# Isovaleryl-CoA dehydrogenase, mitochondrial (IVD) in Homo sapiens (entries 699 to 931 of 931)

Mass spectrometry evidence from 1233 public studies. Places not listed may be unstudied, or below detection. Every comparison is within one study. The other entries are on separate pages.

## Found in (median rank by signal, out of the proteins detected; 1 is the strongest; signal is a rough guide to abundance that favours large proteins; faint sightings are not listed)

HPB-ALL cells	#2200 of 3200 (1 study)
SK-N-SH cells (Homo sapiens with Severe acute respiratory syndrome coronavirus 2)	#2700 of 4600 (1 study)
A549-ACE2 cells (Homo sapiens with Severe acute respiratory syndrome coronavirus 2)	#3000 of 5700 (3 studies, 2400 to 3700)
pancreatic cancer cell lines	#2300 of 3500 (1 study)
OV81.2 cells	#3400 of 7200 (1 study)
A549-ACE2 cells	#3000 of 5700 (3 studies, 2400 to 4000)
lung microvascular endothelial cells	#2800 of 4600 (1 study)
A549 cells	#3400 of 6900 (17 studies, middle half 2800 to 3900)
mature monocyte-derived dendritic cells (Homo sapiens with human herpesvirus 1)	#2600 of 3800 (1 study)
Huh7 xenograft tumor (Homo sapiens with Mus musculus)	#2800 of 4400 (1 study)
LM3 cells	#3100 of 5300 (1 study)
trophoblast stem cells	#2900 of 4400 (1 study)
KBM-7 cells	#3900 of 7500 (1 study)
HFFF-TERT fibroblasts (Homo sapiens with human cytomegalovirus)	#3400 of 5800 (1 study)
AC16 cells (Homo sapiens with Severe acute respiratory syndrome coronavirus 2)	#3000 of 4400 (1 study)
lentoid bodies	#4400 of 8700 (1 study)
A549-hACE2 cells	#4000 of 6700 (1 study)
PLB-985 cells	#3700 of 5900 (1 study)
A549 cells (Homo sapiens with Simian adenovirus Y25 with Severe acute respiratory syndrome coronavirus 2)	#3900 of 6400 (1 study)
A549-hACE2 cells (Homo sapiens with Severe acute respiratory syndrome coronavirus 2)	#4000 of 6700 (1 study)
K562 cells	#4500 of 8100 (1 study)
LM2 cells	#4300 of 7400 (1 study)
A549 cells (Homo sapiens with Human adenovirus C serotype 5)	#3800 of 5600 (1 study)
A549-ACE2 cells (Homo sapiens with Severe acute respiratory syndrome-related coronavirus)	#3900 of 5700 (1 study)
JJN-3 cells	#5200 of 8400 (1 study)
OPM-2 cells	#5300 of 8100 (1 study)
NCI-H1568 cells	#5000 of 7200 (1 study)
NCI-H660 cells	#6000 of 9500 (1 study)

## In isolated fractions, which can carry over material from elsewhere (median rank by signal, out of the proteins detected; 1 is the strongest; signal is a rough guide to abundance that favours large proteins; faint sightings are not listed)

liver, mitochondria	#76 of 480 (1 study)
liver, low-speed pellet	#220 of 3600 (1 study)
umbilical vein endothelial cells, mitochondria (Homo sapiens with Acinetobacter baumannii)	#280 of 2600 (1 study)
U2OS cells, mitochondria-enriched membranes	#360 of 3900 (1 study)
liver, RIPA-soluble fraction	#300 of 2200 (1 study)
fibroblasts, mitochondria	#320 of 2300 (1 study)
substantia nigra, synaptosomes	#230 of 1100 (1 study)
spinal cord, synaptoneurosomes	#540 of 5500 (1 study)
fibroblasts, mitochondria-enriched membranes	#410 of 3100 (1 study)
PC-3 cells, membranes	#550 of 4600 (1 study)
umbilical vein endothelial cells, mitochondria	#440 of 2900 (1 study)
U2OS cells, mitochondrial membranes	#490 of 3600 (1 study)
glomerulus, cellular fraction	#400 of 2300 (1 study)
Brodmann area 39 cortex, sarkosyl-insoluble fraction	#290 of 1200 (1 study)
kidney tubulointerstitium, cellular fraction	#380 of 2000 (1 study)
induced pluripotent stem cells, mitochondria-enriched membranes	#490 of 3300 (1 study)
U2OS cells, mitochondria	#410 of 2100 (1 study)
retina, lysis buffer extract	#600 of 4400 (1 study)
SH-SY5Y cells, mitochondria	#500 of 3000 (1 study)
HEK293T cells, mitochondria	#480 of 2800 (3 studies, 330 to 490)
MDA-MB-231 cells, membranes	#680 of 4300 (1 study)
myeloma plasma cells, cell surface	#480 of 2000 (1 study)
glioblastoma cells, mitochondria-associated membranes	#930 of 7500 (1 study)
HEK293 cells, mitochondria	#580 of 2900 (7 studies, 210 to 760)
MOLM-13 cells, mitochondria	#510 of 2100 (1 study)
retinal pigment epithelium, mitochondria-enriched fraction	#720 of 4100 (1 study)
HAP1 cells, mitochondria	#600 of 2700 (1 study)
engineered vascular tissue, ECM-enriched extract (guanidine)	#1000 of 7800 (1 study)
HEK293F cells, microsomes	#750 of 3500 (1 study)
engineered vascular tissue, soluble extract	#1200 of 8100 (1 study)
HCT116 cells, nucleus	#900 of 4700 (1 study)
kidney organoids, cellular fraction	#860 of 4100 (1 study)
IMR-90 cells, soluble fraction	#1100 of 7100 (1 study)
liver, microsomes	#830 of 3800 (1 study)
foreskin fibroblasts, cytoplasm	#1000 of 5900 (1 study)
KE-37 cells, centrosomes	#740 of 3000 (1 study)
PC-3 cells, extracellular vesicles	#850 of 3600 (1 study)
angular gyrus, sarkosyl-insoluble fraction	#1300 of 7500 (1 study)
fibroblasts, organelles	#1300 of 6700 (1 study)
white matter, extracellular vesicles	#950 of 3500 (1 study)
fibroblasts, organelles (Homo sapiens with Murine respirovirus)	#1400 of 6700 (1 study)
HEK293 cells, soluble fraction	#1100 of 4300 (1 study)
cerebral cortex, synaptoneurosomes	#1300 of 5400 (1 study)
hippocampus, lysis buffer extract	#1300 of 4300 (1 study)
fibroblasts, nucleus	#1600 of 6600 (1 study)
LAPC-4 cells, extracellular vesicles	#1600 of 5600 (1 study)
fibroblasts, nucleus (Homo sapiens with Murine respirovirus)	#1800 of 6600 (1 study)
HEK293F cells, cytoplasm	#1700 of 5700 (1 study)

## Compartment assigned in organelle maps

mitochondrion	U2OS cells, NCI-H1975 cells, NCI-H2009 cells, Flp-In 293 cells, MRC-5 cells, HFFF2 cells, fibroblasts, liver, HEK293 cells, SGBS adipocytes, THP-1 cells, iNeurons, iPSC-CMs, CFBE41o- cells, A549 cells

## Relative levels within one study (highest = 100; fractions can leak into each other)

hCMEC/D3 cells plasma membrane 100, hCMEC/D3 cells crude membranes 82, HBMEC/ciB cells plasma membrane 58, HBMEC/ciB cells crude membranes 49
SK-BR-3 cells 100, MCF7 cells 58, LCC2 cells 47, HCC1937 cells 40, down to HCC1954 cells 22
T47D cells 100, MCF7 cells 66, HCC1143 cells 50, SUM149PT cells 46, down to MDA-MB-157 cells 26
HCC2157 cells 100, MDA-MB-453 cells 72, MDA-MB-231 cells 47, HCC1937 cells 46, down to HCC1599 cells 26
hepatocytes 100, Kupffer cells 40, hepatic stellate cells 5, liver sinusoidal endothelial cells 4
HT-29 cells 100, induced pluripotent stem cells 63, RKO cells 36
ME-1 cells 100, ML-2 cells 66, SET-2 cells 61, MM1 cells 48, down to PL-21 cells 1
SK-MEL-3 cells 100, RPMI-7951 cells 90, G-361 cells 73, A375 cells 73, down to SH-4 cells 49
Kasumi-10 cells 100, TALL-104 cells 77, ALL-PO cells 65, COG-LL-355h cells 65, down to P12-ICHIKAWA cells 30
TT cells 100, SU.86.86 cells 93, KYSE-270 cells 65, COR-L24 cells 15
foreskin fibroblasts 100, embryonic stem cells 55
Caco-2 cells membranes 100, SK-BR-3 cells membranes 55, PNT2 cells membranes 15
NUGC cells 100, MKN cells 47, HFE cells 35
HepG2 cells 100, HuH-1 cells 85, SNU-387 cells 67, PLC/PRF/5 cells 62, down to Huh7 cells 16
MCF7 cells 100, NCI-H1975 cells 86, Jurkat cells 62, SK-MEL-147 cells 45, down to SK-MEL-2 cells 37
Panc 10.05 cells 100, AsPC-1 cells 78, PANC-1 cells 65, HPAC cells 58, down to SW1990 cells 44
LNCaP cells 100, HepG2 cells 24, RKO cells 19, GAMG cells 13, down to K562 cells 1
astrocytes 100, GIN8 cells 82, GIN31 cells 79, GIN28 cells 42
astrocytes membranes 100, GIN8 cells membranes 62, GIN31 cells membranes 56, GIN28 cells membranes 32
SK-OV-3 cells 100, KURAMOCHI cells 97, CaOV3 cells 70, OVSAHO cells 68, down to ES-2 cells 45
fractions of neural stem cells: cytosol 100, whole 89, nucleus 22
MOLM-16 cells 100, NOMO-1 cells 23
MCF10A cells 100, MDA-MB-231 cells 38, BT-549 cells 14
fractions of HEK293T cells: REEP5-positive ER membrane vesicles 100, whole 97, microsomes 49
fractions of HEK293T cells: whole 100, SEC61b-positive ER membrane vesicles 40, microsomes 34
fractions of MDA-MB-231 cells: motile vesicles 100, blebbisomes 48, large extracellular vesicles 16, small extracellular vesicles 10

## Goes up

6 Gy irradiation (48 h) vs untreated, in PBRM1 knockout cells — human 1BR3-hTERT immortalized fibroblasts — 1.6x (n=2)
22Rv1 prostate cancer cells vs benign RWPE-1 cells, both in MEM — human 22Rv1 prostate cancer cells vs human RWPE-1 benign prostate epithelial cells — 2.5x (n=3)
RTCB knockout vs non-targeting control, both pre-treated with interferon alpha — human A549 lung adenocarcinoma cells pre-treated with interferon alpha — quantified only in RTCB KO (n=4)
cisplatin vs dimethylformamide vehicle — human A549 lung carcinoma cells — 1.5x (n=5)
osteogenic induction for 14 days vs growth medium (day 0), mock control cells — human ASC/TERT1 adipose-derived mesenchymal stem cells carrying an empty vector — 1.6x (n=3)
adipogenic differentiation (14 days) vs undifferentiated — human bone marrow-derived mesenchymal stromal cells expanded in culture — 1.7x (n=5)
30 days of differentiation vs undifferentiated stem cells — human neocortex-derived neuroepithelial stem cell cultures — 2.6x (n=3)
60 days of differentiation vs undifferentiated stem cells — human neocortex-derived neuroepithelial stem cell cultures — 4.5x (n=3)
90 days of differentiation vs undifferentiated stem cells — human neocortex-derived neuroepithelial stem cell cultures — 4.2x (n=3)
120 days of differentiation vs undifferentiated stem cells — human neocortex-derived neuroepithelial stem cell cultures — 5.1x (n=2)
rosiglitazone vs solvent control — adipocytes differentiated in culture from stromal vascular fraction cells of human subcutaneous adipose tissue — 6.4x (n=7)
Barrett's esophagus vs normal esophagus — esophageal biopsies from humans — 3.7x (n=5)
gefitinib-resistant HCC827/GR vs parental HCC827 — human HCC827 lung adenocarcinoma cells — 1.7x (n=3)
NDUFAF1 knockout vs wild type — human HEK293T cells — 1.5x (n=3)
day 11 vs day 7 of culture — human hematopoietic stem cells cultured ex vivo — 1.8x (n=4)
narciclasine (24 h) vs DMSO — human HMC3 microglial cells — 2x (n=3)
Torin2 (24 h) vs DMSO — human HMC3 microglial cells — 2.3x (n=3)
ionizing radiation-induced senescence vs proliferating cells — human hTERT RPE-1 retinal pigment epithelial cells — 1.6x (n=4)
replicative senescent vs proliferative — NP-40-insoluble fraction of human IMR90 lung fibroblasts — 2x (n=4)
replicative senescent vs proliferative, both ATP-supplemented — NP-40-insoluble fraction of human IMR90 lung fibroblasts — 1.9x (n=4)
replicative senescent vs proliferative, both ATP-supplemented — NP-40-soluble fraction of human IMR90 lung fibroblasts — 1.5x (n=4)
replicative senescent vs proliferative — total lysate of human IMR90 lung fibroblasts — 1.5x (n=4)
serum starvation (0.01% FBS, 1 day) vs complete medium — proliferative early-passage human IMR90 lung fibroblasts — 1.6x (n=3)
iPSC 201B7 vs parental dermal fibroblasts — human induced pluripotent stem cells 201B7 vs human dermal fibroblasts HDF1388 in culture — 1.7x (n=3)
day 60 vs day 5 of maturation, wild type — human iPSC-derived cardiomyocytes — 8.4x (n=3)
day 60 vs day 5 of maturation, cTnC D65A mutant — human iPSC-derived cardiomyocytes — 6.9x (n=3)
day 5 vs day 0 of doxycycline-induced NGN3 differentiation — human NGN3-inducible iPSC-derived neurons (NGN3m line) differentiated in culture — 1.6x (n=3)
day 17 of differentiation vs day 0 iPSCs — human Ff-I01 iPSCs differentiated into hepatocyte-like cells in 2D culture — 2.7x (n=2)
day 21 of differentiation vs day 0 iPSCs — human Ff-I01 iPSCs differentiated into hepatocyte-like cells in 2D culture — 1.6x (n=3)
differentiation day 1 (24 h) vs proliferating myoblasts (day -1) — immortalized human KM155C25 skeletal muscle satellite cells — 1.4x (n=3)
differentiation day 2 (48 h) vs proliferating myoblasts (day -1) — immortalized human KM155C25 skeletal muscle satellite cells — 1.5x (n=3)
differentiation day 3 (72 h) vs proliferating myoblasts (day -1) — immortalized human KM155C25 skeletal muscle satellite cells — 1.7x (n=3)
differentiation day 4 (96 h) vs proliferating myoblasts (day -1) — immortalized human KM155C25 skeletal muscle satellite cells — 1.8x (n=3)
hepatocellular carcinoma vs intrahepatic cholangiocarcinoma on normal liver — fresh-frozen tumour tissue from patients with liver or bile duct cancers — 9.8x (n=6)
LNCaP prostate cancer cells vs benign RWPE-1 cells, both in MEM — human LNCaP prostate cancer cells vs human RWPE-1 benign prostate epithelial cells — 5.2x (n=3)
co-culture with neural progenitor cells vs spheroids alone — human MCF-7 breast cancer cells FACS-sorted from 3D spheroids — 1.6x (n=4)
palbociclib (7 days) vs DMSO, in serum-containing medium — human MDA-MB-231 breast cancer cells — 1.8x (n=2)
palbociclib (7 days) vs DMSO, serum-free medium for the last 24 h — human MDA-MB-231 breast cancer cells — 1.9x (n=3)
E14 (1 µM, 18 h) vs DMSO — human MM.1S multiple myeloma cells — 1.6x (n=4)
doxycycline-induced CDS2 knockout vs DMSO vehicle — human OMM2.5 uveal melanoma cells expressing Cas9 with a doxycycline-inducible CDS2 sgRNA — 1.4x (n=3)
RMC-7977 (168 h) vs DMSO — human PANC-1 pancreatic cancer cells — 1.7x (n=3)
day 59 duct-like organoids vs day 13 pancreatic progenitors — pancreatic cells differentiated in vitro from human embryonic stem cell line HUES8 — 1.8x (n=3)
5 uM brequinar (24 h) vs DMSO — human PaTu-8988T pancreatic cancer cells — 1.5x (n=3)
PC3 prostate cancer cells vs benign RWPE-1 cells, both in MEM — human PC3 prostate cancer cells vs human RWPE-1 benign prostate epithelial cells — 2.5x (n=3)
day 3 vs day 0 of neuronal induction, 2D culture — human ReNcell neural stem cells differentiated into neurons — 1.5x (n=2)
day 8 vs day 0 of neuronal induction, 2D culture — human ReNcell neural stem cells differentiated into neurons — 1.4x (n=2)
day 18 vs day 0 of neuronal induction, 2D culture — human ReNcell neural stem cells differentiated into neurons — 1.6x (n=2)
day 3 vs day 0 of neuronal induction, 3D culture — human ReNcell neural stem cells differentiated into neurons — 1.4x (n=2)
day 18 vs day 0 of neuronal induction, 3D culture — human ReNcell neural stem cells differentiated into neurons — 1.5x (n=2)
FT671 vs DMSO, undifferentiated — human SH-SY5Y neuroblastoma cells — 2.2x (n=3)
differentiation for 10 days vs undifferentiated, wild type — human SH-SY5Y neuroblastoma cells — 1.8x (n=3)
FB23-2 (8 µM, 24 h) vs DMSO — patient-derived SU-DIPGXIII diffuse midline glioma cells — quantified only in FB23-2 (n=3)
MZ1-resistant vs parental — human SUM159 breast cancer cells — 1.7x (n=4)
MVA infection (12 h) vs mock-infected (12 h) — PMA-differentiated human THP-1 macrophages — 1.5x (n=2)
MVA infection with cytosine arabinoside (12 h) vs mock-infected (12 h) — PMA-differentiated human THP-1 macrophages — 1.4x (n=2)
PMA-differentiated M0 macrophages vs undifferentiated THP-1 monocytes — PMA-differentiated human THP-1 macrophages vs human THP-1 cells — 2.6x (n=3)
H2O2 (60 min) vs untreated — chromatin fraction of human U2OS cells — 1.8x (n=4)
TA shRNA knockdown vs no knockdown, both with doxycycline for 9 days — human WaGa Merkel cell carcinoma cells — 1.8x (n=3)
TA shRNA knockdown vs wild type (10 days) — human WaGa Merkel cell carcinoma cells — 2x (n=3)
aging vs control — human WI-38 fibroblast cells — 1.9x

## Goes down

Crohn's disease affected area vs control — ascending colon biopsies from pediatric patients — 1.9x (n=32)
ulcerative colitis affected area vs control — ascending colon biopsies from pediatric patients — 2.5x (n=30)
EBV infection (2 days) vs uninfected — primary B cells isolated from human peripheral blood and cultured — 1.5x (n=3)
EBV infection (4 days) vs uninfected — primary B cells isolated from human peripheral blood and cultured — 1.5x (n=3)
7 days storage vs immediate processing, citrate tube — large extracellular vesicles isolated from blood plasma of healthy adults — 13x (n=3)
BT-549 triple-negative breast cancer cells vs non-tumorigenic MCF-10A cells — human BT-549 breast cancer cells vs human MCF-10A breast epithelial cells — 6.9x (n=9)
3D culture vs 2D culture — human C3A hepatocellular carcinoma cells — 1.7x (n=3)
colorectal cancer tumor vs adjacent normal tissue — colon tissue from colorectal cancer patients — 1.5x (n=45)
colorectal cancer vs adenoma — colorectal carcinoma tissue vs colorectal adenoma tissue — 1.7x (n=30)
embryoid bodies vs iPSCs — embryoid bodies differentiated from human hi12 iPSCs vs human hi12 induced pluripotent stem cells — 1.4x (n=3)
Q-VD-OPh vs DMSO vehicle — normal human epidermal keratinocytes cultured from neonatal foreskin — 3.4x (n=3)
high-irradiance red light vs dark control — human HaCaT keratinocytes — quantified only in control (n=4)
HNF4A DNA-binding domain deletion vs wild type, at day 16 — immature hepatocytes (day 16 of differentiation) derived from human embryonic stem cells — 1.6x (n=4)
elesclomol with CuCl2 vs vehicle (DMSO) — human HT-1080 fibrosarcoma cells — 1.4x (n=3)
25 µM mitragynine (24 h) vs DMSO vehicle — human HT-29 colorectal adenocarcinoma cells — 1.7x (n=5)
50 µM mitragynine (24 h) vs DMSO vehicle — human HT-29 colorectal adenocarcinoma cells — 1.7x (n=5)
day 6 vs day 0 of neuronal differentiation — H9 human embryonic stem cells differentiating into induced neurons by NGN2 induction — 1.3x (n=2)
day 12 vs day 0 of neuronal differentiation — H9 human embryonic stem cells differentiating into induced neurons by NGN2 induction — 1.3x (n=2)
day 4 of differentiation vs day 0 iPSCs — human Ff-I01 iPSCs differentiated into hepatocyte-like cells in 2D culture — 1.8x (n=2)
hepatocellular carcinoma tumor vs adjacent non-tumor tissue — liver tissue from patients with hepatocellular carcinoma — 3.2x (n=124)
hepatocellular carcinoma tumor vs matched adjacent non-tumor tissue — liver tissue of hepatocellular carcinoma patients — 2.5x (n=8)
lymphocyte-rich hepatocellular carcinoma vs adjacent normal tissue — formalin-fixed paraffin-embedded liver tissue from patients with hepatocellular carcinoma — 1.8x (n=13)
hepatocellular carcinoma tumor vs adjacent non-tumorous liver — immune cell-depleted cell pellets (tumor, hepatocyte and stromal cells) from liver tissue of patients with hepatocellular carcinoma — 1.9x (n=29)
severe alcohol-related hepatitis vs healthy liver — RIPA-soluble protein fraction of human liver tissue — 1.8x (n=11)
severe alcohol-related hepatitis vs alcohol-related cirrhosis — RIPA-soluble protein fraction of human liver tissue — 1.6x (n=12)
severe alcohol-related hepatitis vs healthy liver — RIPA-insoluble protein fraction of human liver tissue — 2x (n=11)
lung tumor vs normal tumor-adjacent tissue — lung tissue of non-small cell lung cancer patients — 1.6x (n=25)
large cell neuroendocrine carcinoma vs adenocarcinoma — early-stage non-small cell lung cancer tumours — 1.4x (n=10)
classical Hodgkin lymphoma cells vs germinal centre B cells — laser-microdissected cells from FFPE lymph node tissue of a patient with composite lymphoma — 2.8x (n=4, technical repeats)
M1 macrophages vs monocytes — monocyte-derived myeloid cells from healthy human blood donors vs monocytes from healthy human blood donors — 2.1x (n=3)
TR-57 (150 nM, 48 h) vs DMSO vehicle — human MDA-MB-231 triple-negative breast cancer cells — 6.2x (n=11)
MDA-MB-231 triple-negative breast cancer cells vs non-tumorigenic MCF-10A cells — human MDA-MB-231 breast cancer cells vs human MCF-10A breast epithelial cells — 2.6x (n=9)
formalin-fixed paraffin-embedded vs fresh frozen preservation — WHO grade I meningioma tumour tissue from patients — 1.7x (n=8)
pancreatoblastoma vs normal — formalin-fixed paraffin-embedded pancreas tissue from people — 1.8x (n=9)
pancreatic ductal adenocarcinoma vs normal — formalin-fixed paraffin-embedded pancreas tissue from people — 2.1x (n=9)
long-term zinc treatment vs untreated — human PC-3 prostate cancer cells — 1.6x (n=3)
cisplatin-induced drug-resistant cells vs parental — single human PC3 prostate cancer cells — 1.6x (n=72)
signet ring carcinoma cells vs non-cancerous epithelial cells — laser-microdissected cells from formalin-fixed prostate tissue of a patient with signet ring cell carcinoma — 1.6x (n=3)
48 h after enzymatic dissociation vs undissociated monolayer — human induced pluripotent stem cell-derived retinal pigment epithelium monolayers — 1.5x (n=3)
8 days vs 0 min of differentiation — human pluripotent stem cells differentiating into cerebral organoids — 1.3x (n=4)
32 °C vs 37 °C in CPSF6 knockdown cells — human U-2 OS osteosarcoma cells — 1.6x (n=4)

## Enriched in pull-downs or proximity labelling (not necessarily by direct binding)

MTS-APEX2 labelling pull-down vs negative control — streptavidin pull-downs of biotin-labelled proteins from human HEK293 cells expressing mitochondrial matrix-targeted APEX2 — quantified only in MTS-APEX2 (n=3)
TLR7 probe vs IgG control — streptavidin pull-downs of cell-surface proximity-labelled human MEL562 melanoma cells — 14x (n=3)

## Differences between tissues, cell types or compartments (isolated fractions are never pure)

embryonal carcinoma cells vs foreskin fibroblasts — Homo sapiens — quantified only in Fibroblasts (n=3)
late vs early endosomes, infected without amphotericin B — Homo sapiens A549 cells — 4.1x higher (n=3)
primary adipocytes vs stromal vascular fraction — Homo sapiens — 1.6x higher (n=7)
density fraction 7 (mitochondria-enriched EVs) vs fraction 4 (endo-lysosomal-enriched EVs) — extracellular vesicles isolated by density gradient from postmortem brain tissue of individuals with Alzheimer's disease — 2.4x higher (n=8)
density fraction 8 vs fraction 1 — extracellular vesicles isolated by density gradient from postmortem brain tissue of individuals with Alzheimer's disease — 4.6x higher (n=5)
membrane/organelle fraction vs cytosol, resting cells — Homo sapiens CD4+ T cells — 4.7x higher (n=3)
CD8+ T cells vs B cells — Homo sapiens — 1.9x higher (n=4)
embryonic stem cells vs foreskin fibroblasts — Homo sapiens — 1.8x lower (n=3)
fibroblastic foci vs IPF alveoli — laser-capture microdissected formalin-fixed lung tissue from humans — 2.3x lower (n=12)
nuclear vs cytoplasmic fraction, mock-infected — Homo sapiens foreskin fibroblasts — 10x lower (n=3)
microsomes vs cell lysate — human HEK293T cells expressing cleavable epitope-tagged REEP5 — 2x lower (n=3)
microsomes vs cell lysate — human HEK293T cells expressing cleavable epitope-tagged SEC61b — 2.8x lower (n=3)
hepatic stellate cells vs hepatocytes — Homo sapiens — 19x lower (n=3)
HepG2 cells vs PH5CH hepatocytes — Homo sapiens — 2.2x higher (n=3)
HT-29 cells vs iPSCs — Homo sapiens — 1.6x higher (n=3)
neurites vs somata, wild-type ZNF804A — Homo sapiens iPSC-derived cortical neurons — 1.5x lower (n=5)
liver sinusoidal endothelial cells vs hepatocytes — Homo sapiens — 26x lower (n=3)
MCF-7 vs HEK293 cells — Homo sapiens — 4x higher (n=3)
MoVes vs small EVs — extracellular vesicles from human MDA-MB-231 breast cancer cells — 10x higher (n=3)
nucleus vs whole cell input — human neural stem cells — 3.7x lower (n=4)
nucleus vs cytosol — human neural stem cells — 4.3x lower (n=4)
stroma vs tumor epithelium — Homo sapiens — 3.9x lower (n=15)
RKO cells vs iPSCs — Homo sapiens — 1.8x lower (n=3)
subacromial bursa vs supraspinatus tendon — Homo sapiens — 2x higher (n=7)

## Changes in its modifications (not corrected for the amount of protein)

K318 acetylation (P26440): HDAC3 knockout with catalytically inactive HDAC3 vs wild type — human HAP1 cells — 1.4x lower (n=3)
K348 acetylation (P26440): HDAC3 knockout with catalytically inactive HDAC3 vs wild type — human HAP1 cells — 1.4x lower (n=3)